== ATP-dependent bile acid permease (YBT1) in Saccharomyces cerevisiae ==

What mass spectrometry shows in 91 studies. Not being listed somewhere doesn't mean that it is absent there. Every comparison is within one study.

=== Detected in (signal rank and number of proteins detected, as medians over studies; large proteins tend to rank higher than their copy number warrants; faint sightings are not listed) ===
cultured cells; #890 of 3300 (70 studies, middle half 580 to 1300)
meiotic cells; #1000 of 2600 (1 study)
colonies; #1400 of 2500 (1 study)

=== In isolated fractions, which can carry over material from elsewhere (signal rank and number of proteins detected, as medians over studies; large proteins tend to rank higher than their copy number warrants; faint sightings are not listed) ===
cultured cells, vacuolar membrane; #3 of 2600 (1 study)
cultured cells, ER membranes, Elo3 immunoisolation; #9 of 2100 (1 study)
cultured cells, carbonate-washed membranes; #15 of 2900 (1 study)
cultured cells, vacuoles; #12 of 1600 (4 studies, 5 to 34)
cultured cells, crude membranes; #81 of 3500 (1 study)
cultured cells, 6,000 g pellet; #230 of 4000 (1 study)
cultured cells, nucleus; #220 of 3400 (1 study)
cultured cells, ER membranes, Rtn1 immunoisolation; #190 of 1600 (1 study)
cultured cells, insoluble fraction; #260 of 3000 (2 studies)
cultured cells, 12,000 g pellet; #460 of 3600 (1 study)
cultured cells, 3,000 g pellet; #540 of 3900 (1 study)
cultured cells, 1,000 g pellet; #640 of 3900 (1 study)
cultured cells, mitochondria; #560 of 2900 (4 studies, 330 to 870)
cultured cells, chromatin; #870 of 4300 (2 studies, 750 to 990)

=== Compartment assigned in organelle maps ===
vacuole; yeast cells

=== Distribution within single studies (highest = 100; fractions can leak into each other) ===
fractions of cultured cells: carbonate-washed membranes 100, ER membranes, Rtn1 immunoisolation 63, crude membranes 44, whole 15
fractions of cultured cells: 6,000 g pellet 100, 3,000 g pellet 47, 12,000 g pellet 35, 1,000 g pellet 31, down to 78,000 g pellet 1

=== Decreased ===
Saccharomyces cerevisiae cells; 37 °C for 60 min vs 25 °C, Hsf1-depleted Msn2/4-deleted cells: 1.7x (n=3)
clarified lysate of Saccharomyces cerevisiae BY4742 cells from log-phase culture; desiccated and rehydrated soluble fraction vs total lysate: 9.3x (n=3)

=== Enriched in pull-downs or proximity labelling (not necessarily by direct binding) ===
streptavidin pull-downs from Saccharomyces cerevisiae cells expressing TurboID-HA-tagged proteins and grown with biotin; TurboID-HA-Emc6 streptavidin pull-down vs TurboID-HA-Sbh1 control: 2.5x (n=3)
cobalt-affinity pull-downs from UV-irradiated Saccharomyces cerevisiae W303 cells; His-Hsc82 pull-down vs untagged strain pull-down: 5x (n=3)
streptavidin pull-downs of biotinylated proteins from isolated mitochondria of Saccharomyces cerevisiae; intermembrane space APEX vs no APEX, wild type: 21x (n=4)

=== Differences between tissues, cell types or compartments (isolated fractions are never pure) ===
high-speed sedimentation fractions of cross-linked lysate of Saccharomyces cerevisiae cells expressing Myc-tagged Tpk3; pellet vs supernatant fraction, unstressed: 4x lower (n=3)
Saccharomyces cerevisiae cells expressing Elo3 bait grown in SCD complete medium; Elo3-isolated ER membranes vs whole cell lysate: 14x higher (n=3)
Saccharomyces cerevisiae cells expressing Rtn1 bait grown in SCD complete medium; Rtn1-isolated ER membranes vs whole cell lysate: 13x higher (n=3)

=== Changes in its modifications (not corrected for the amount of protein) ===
S936 phosphorylation (P32386): Saccharomyces cerevisiae wild-type cells grown in synthetic dextrose complete medium; nitrogen starvation vs exponential growth, wild type: 6.7x higher (n=6)
S940 phosphorylation (P32386): Saccharomyces cerevisiae cells grown in SD medium; 8 days of starvation vs exponential growth, both untreated: 2.5x lower (n=3)
S940 phosphorylation (P32386): Saccharomyces cerevisiae wild-type cells grown in synthetic dextrose complete medium; nitrogen starvation vs exponential growth, wild type: 1.6x lower (n=6)
S944 phosphorylation (P32386): W303 Saccharomyces cerevisiae cells synchronized in G1 with alpha factor and released; nocodazole mitotic arrest (90 min) vs early S-phase (30 min) after release from G1: 1.4x higher (n=3)
S944 phosphorylation (P32386): Saccharomyces cerevisiae wild-type cells grown in synthetic dextrose complete medium; nitrogen starvation vs exponential growth, wild type: 2.6x lower (n=6)
S944 phosphorylation (P32386): Saccharomyces cerevisiae BY4741 cells; starvation vs exponential growth: 5.6x higher (n=2)
S952 phosphorylation (P32386): Saccharomyces cerevisiae cells grown in SD medium; 8 days of starvation vs exponential growth, both untreated: 2x lower (n=3)
S952 phosphorylation (P32386): Saccharomyces cerevisiae BY4741 cells; starvation vs exponential growth: 15x higher (n=2)
S953 phosphorylation (P32386): Saccharomyces cerevisiae wild-type cells grown in synthetic dextrose complete medium; nitrogen starvation vs exponential growth, wild type: 1.7x lower (n=6)
S953 phosphorylation (P32386): Saccharomyces cerevisiae BY4741 cells; starvation vs exponential growth: 3x higher (n=2)
S955 phosphorylation (P32386): Saccharomyces cerevisiae cells grown in SD medium; 8 days of starvation vs exponential growth, both untreated: 2.6x lower (n=3)
S955 phosphorylation (P32386): Saccharomyces cerevisiae BY4741 cells; starvation vs exponential growth: 29x higher (n=2)
S968 phosphorylation (P32386): Saccharomyces cerevisiae wild-type cells grown in synthetic dextrose complete medium; nitrogen starvation vs exponential growth, wild type: 1.8x higher (n=6)
S973 phosphorylation (P32386): Saccharomyces cerevisiae cells grown in synthetic dextrose complete medium; rapamycin for 1 h vs untreated, in npr1 deletion cells: 3.3x higher (n=3)
S973 phosphorylation (P32386): Saccharomyces cerevisiae wild-type cells grown in synthetic dextrose complete medium; nitrogen starvation vs exponential growth, wild type: 3.6x higher (n=6)